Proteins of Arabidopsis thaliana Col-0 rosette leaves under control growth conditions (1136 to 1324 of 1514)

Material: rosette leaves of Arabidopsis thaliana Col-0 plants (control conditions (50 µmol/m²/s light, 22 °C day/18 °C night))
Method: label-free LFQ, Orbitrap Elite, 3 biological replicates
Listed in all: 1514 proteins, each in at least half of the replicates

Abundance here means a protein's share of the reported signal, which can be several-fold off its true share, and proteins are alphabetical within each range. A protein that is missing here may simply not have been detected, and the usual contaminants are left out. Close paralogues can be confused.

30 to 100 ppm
gene	protein name
ADF4/ADF1	Actin-depolymerizing factor 4
AGAL2	Alpha-galactosidase 2
APG3	Peptide chain release factor APG3, chloroplastic
APP2	Aminopeptidase P2
At1g07360/At2g29580	Zinc finger CCCH domain-containing protein 4
At1g16210	unknown protein
AT1G16850.1	unknown protein
At1g33590	Leucine-rich repeat (LRR) family protein
At1g33810	unknown protein
At1g43560	Thioredoxin Y2, chloroplastic
At1g52670	Single hybrid motif superfamily protein
AT1G77930	Chaperone DnaJ-domain superfamily protein
At2g02050	NADH dehydrogenase [ubiquinone] 1 beta subcomplex subunit 7
AT2G04039.2	unknown protein
At2g05830	Methylthioribose-1-phosphate isomerase
At2g20690	lumazine-binding family protein
AT2G32090.2	Lactoylglutathione lyase / glyoxalase I family protein
At2g35605	SWIB/MDM2 domain superfamily protein
At2g47710	Adenine nucleotide alpha hydrolases-like superfamily protein
At3g05625	Tetratricopeptide repeat (TPR)-like superfamily protein
AT3G13060	evolutionarily conserved C-terminal region 5
At3g17020	Adenine nucleotide alpha hydrolases-like superfamily protein
At3g46630	Protein of unknown function (DUF3223)
At3g56290	unknown protein
At3g59840	unknown protein
AT5G17170.1	rubredoxin family protein
At5g53850	Probable bifunctional methylthioribulose-1-phosphate dehydratase/enolase-phosphatase E1
AT5G63620.2	GroES-like zinc-binding alcohol dehydrogenase family protein
BXL6	Probable beta-D-xylosidase 6
COR47	Dehydrin COR47
CP31A	31 kDa ribonucleoprotein, chloroplastic
CPN60B3	Chaperonin 60 subunit beta 3, chloroplastic
CSY4	Citrate synthase 4, mitochondrial
CYP19-4	Peptidyl-prolyl cis-trans isomerase CYP19-4
CYTB5-E	Cytochrome b5 isoform E
EMB2761	Threonine--tRNA ligase, chloroplastic/mitochondrial 2
EMB3004	Bifunctional 3-dehydroquinate dehydratase/shikimate dehydrogenase, chloroplastic
ENO3	Cytosolic enolase 3
ETFA	Electron transfer flavoprotein subunit alpha, mitochondrial
FAH	Fumarylacetoacetase
FAMT	Farnesoic acid carboxyl-O-methyltransferase
FHIT	Bifunctional bis(5'-adenosyl)-triphosphatase/adenylylsulfatase FHIT
FKBP18	Peptidyl-prolyl cis-trans isomerase FKBP18, chloroplastic
FKFBP	6-phosphofructo-2-kinase/fructose-2,6-bisphosphatase
FLA7	Fasciclin-like arabinogalactan protein 7
G6PD1	Glucose-6-phosphate 1-dehydrogenase 1, chloroplastic
GAPCP1/GAPCP2	Glyceraldehyde-3-phosphate dehydrogenase GAPCP1, chloroplastic
GNAT7	GCN5-related N-acetyltransferase 7, chloroplastic
HMT-2	Homocysteine S-methyltransferase 2
HSP90-6	Heat shock protein 90-6, mitochondrial
IF3-4	Translation initiation factor IF3-4, chloroplastic
LTPG1	Non-specific lipid transfer protein GPI-anchored 1
MLP28	MLP-like protein 28
MORF8	Multiple organellar RNA editing factor 8, chloroplastic/mitochondrial
NDPK3/NDK4	Nucleoside diphosphate kinase III, chloroplastic/mitochondrial
NIFU1	NifU-like protein 1, chloroplastic
NSP1/NSP4	Thiohydroximate-O-sulfate sulfur/sulfate-lyase (nitrile-forming) NSP1
OTU2	OVARIAN TUMOR DOMAIN-containing deubiquitinating enzyme 2
PAA1	Proteasome subunit alpha type-6-A
PAPP5	Serine/threonine-protein phosphatase 5
PATL3	Patellin-3
PBG1	Proteasome subunit beta type-4
PCK1	Phosphoenolpyruvate carboxykinase (ATP) 1
PDIL1-3	Protein disulfide isomerase-like 1-3
PFP-ALPHA1	Pyrophosphate--fructose 6-phosphate 1-phosphotransferase subunit alpha 1
PMI1	Protein PLASTID MOVEMENT IMPAIRED 1
PNSL3	Photosynthetic NDH subunit of lumenal location 3, chloroplastic
PPA2	Soluble inorganic pyrophosphatase 2
PSAT2	Phosphoserine aminotransferase 2, chloroplastic
RAD52-1	DNA repair RAD52-like protein 1, mitochondrial
RAD52-2	DNA repair RAD52-like protein 2, chloroplastic
RAF1.1	Rubisco accumulation factor 1.1, chloroplastic
RBCX2	Chaperonin-like RbcX protein 2, chloroplastic
RPI2	Probable ribose-5-phosphate isomerase 2
RPL13AA/RPL13AC	Large ribosomal subunit protein uL13z
RPL18	Large ribosomal subunit protein uL18c
RPL4A	Large ribosomal subunit protein uL4z
RPP2A	Large ribosomal subunit protein P2z
RPS7A	Small ribosomal subunit protein eS7z
rps8	Small ribosomal subunit protein uS8c
SH3P1	SH3 domain-containing protein 1
SKD1	Protein SUPPRESSOR OF K(+) TRANSPORT GROWTH DEFECT 1
SSU3	3-isopropylmalate dehydratase small subunit 3
TIC22	Protein TIC 22, chloroplastic
TRX5	Thioredoxin H5
UXS5/UXS3/UXS6	UDP-glucuronic acid decarboxylase 5
VCS	Enhancer of mRNA-decapping protein 4
YCF54	Protein YCF54, chloroplastic
ZEP	Zeaxanthin epoxidase, chloroplastic

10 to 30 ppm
id	description
AARE	Acylamino-acid-releasing enzyme
ACLA-1/ACLA-2	ATP-citrate synthase alpha chain protein 1
AHB2	Anaerobic nitrite reductase AHB2
AHL14	AT-hook motif nuclear-localized protein 14
AKR2B	Ankyrin repeat domain-containing protein 2B
APS4	ATP sulfurylase 4, chloroplastic
APT1	Adenine phosphoribosyltransferase 1, chloroplastic
At1g04420	NAD(P)-linked oxidoreductase superfamily protein
At1g16350	Inosine-5'-monophosphate dehydrogenase 2
AT1G16810	unknown protein
AT1G21080	DNAJ heat shock N-terminal domain-containing protein
AT1G21350	Thioredoxin superfamily protein
AT1G29250.1	Alba DNA/RNA-binding protein
At1g29700	Metallo-hydrolase/oxidoreductase superfamily protein
AT1G35420	alpha/beta-Hydrolases superfamily protein
AT1G51805.1	Leucine-rich repeat protein kinase family protein
AT1G66070	Translation initiation factor eIF3 subunit
AT1G72640	NAD(P)-binding Rossmann-fold superfamily protein
At2g14880	SWIB/MDM2 domain superfamily protein
AT2G21385	unknown protein
AT2G24420	DNA repair ATPase-related
AT3G02900	unknown protein
At3g03100	Probable NADH dehydrogenase [ubiquinone] 1 alpha subcomplex subunit 12
At3g04780	PITH domain-containing protein At3g04780
At3g07660	Kinase-related protein of unknown function (DUF1296)
At3g47590	alpha/beta-Hydrolases superfamily protein
AT3G56130	biotin/lipoyl attachment domain-containing protein
AT3G60340	alpha/beta-Hydrolases superfamily protein
At4g10320	Isoleucine--tRNA ligase, cytoplasmic
At4g13360	3-hydroxyisobutyryl-CoA hydrolase-like protein 3, mitochondrial
AT4G23820.1	Pectin lyase-like superfamily protein
At4g27585	SPFH/Band 7/PHB domain-containing membrane-associated protein family
At4g34730	Probable ribosome-binding factor A, chloroplastic
AT4G36190	Serine carboxypeptidase S28 family protein
At5g05010	Coatomer subunit delta
At5g14590	Isocitrate dehydrogenase [NADP], chloroplastic/mitochondrial
AT5G19140	Aluminium induced protein with YGL and LRDR motifs
AT5G25754	RNA polymerase I-associated factor PAF67
At5g27390	Mog1/PsbP/DUF1795-like photosystem II reaction center PsbP family protein
AT5G38530.1	tryptophan synthase beta type 2
AT5G43960.2	Nuclear transport factor 2 (NTF2) family protein with RNA binding (RRM-RBD-RNP motifs) domain
AT5G64250	Aldolase-type TIM barrel family protein
At5g64270	splicing factor, putative
At5g64430	Octicosapeptide/Phox/Bem1p family protein
BGAL1	Beta-galactosidase 1
BXL4	Beta-D-xylosidase 4
CHMP1B/CHMP1A	ESCRT-related protein CHMP1B
CLPP2	ATP-dependent Clp protease proteolytic subunit 2, mitochondrial
CNX1	Molybdopterin biosynthesis protein CNX1
CSY3	Citrate synthase 3, peroxisomal
CXE7	Probable carboxylesterase 7
DCD	Bifunctional D-cysteine desulfhydrase/1-aminocyclopropane-1-carboxylate deaminase, mitochondrial
DPE1	4-alpha-glucanotransferase DPE1, chloroplastic/amyloplastic
DRMH1	Dormancy-associated protein homolog 1
EFTS	Elongation factor Ts, mitochondrial
EXLA1/EXLA3	Expansin-like A1
FER1	Ferritin-1, chloroplastic
FIP1	GEM-like protein 1
GEP	Probable glutamyl endopeptidase, chloroplastic
GPP2	(DL)-glycerol-3-phosphatase 2
GSL-OH	Probable 2-oxoacid dependent dioxygenase
IBI1	Aspartate--tRNA ligase 2, cytoplasmic
IF3-2	Translation initiation factor IF3-2, chloroplastic
IGPS	Indole-3-glycerol phosphate synthase, chloroplastic
IMPL1	Phosphatase IMPL1, chloroplastic
KEA1	K(+) efflux antiporter 1, chloroplastic
LEC	Lectin-like protein LEC
MBP1	Myrosinase-binding protein 1
MDH2	Malate dehydrogenase 2, cytoplasmic
MPK4	Mitogen-activated protein kinase 4
NAGK	Acetylglutamate kinase, chloroplastic
NUDT14	Nudix hydrolase 14, chloroplastic
OVA1	Methionine--tRNA ligase, chloroplastic/mitochondrial
PAE12	Pectin acetylesterase 12
PFD6	Prefoldin subunit 6
PFK7	ATP-dependent 6-phosphofructokinase 7
PHB2	Prohibitin-2, mitochondrial
PRFB1	Peptide chain release factor PrfB1, chloroplastic
PYRD	Riboflavin biosynthesis protein PYRD, chloroplastic
RD21B	Probable cysteine protease RD21B
RDL2	Probable cysteine protease RDL2
REC2	Protein REDUCED CHLOROPLAST COVERAGE 2
RPL23A	Large ribosomal subunit protein uL14x/uL14z/uL14y
RPS20	Small ribosomal subunit protein bS20c
rps3	Small ribosomal subunit protein uS3c
RZ1C	Glycine-rich RNA-binding protein RZ1C
SCPL8	Serine carboxypeptidase-like 8
SHM2	Serine hydroxymethyltransferase 2, mitochondrial
SOT16	Cytosolic sulfotransferase 16
SOT18	Cytosolic sulfotransferase 18
SS3	Starch synthase 3, chloroplastic/amyloplastic
TATA	Sec-independent protein translocase protein TATA, chloroplastic
TIF3D1	Eukaryotic translation initiation factor 3 subunit D
TIF3F1	Eukaryotic translation initiation factor 3 subunit F
TIM8	Mitochondrial import inner membrane translocase subunit TIM8
TSN1	Ribonuclease TUDOR 1
UGT71B1	UDP-glycosyltransferase 71B1
VDAC2	Mitochondrial outer membrane protein porin 2
VIP1	Inositol hexakisphosphate and diphosphoinositol-pentakisphosphate kinase VIP1
XTH4	Xyloglucan endotransglucosylase/hydrolase protein 4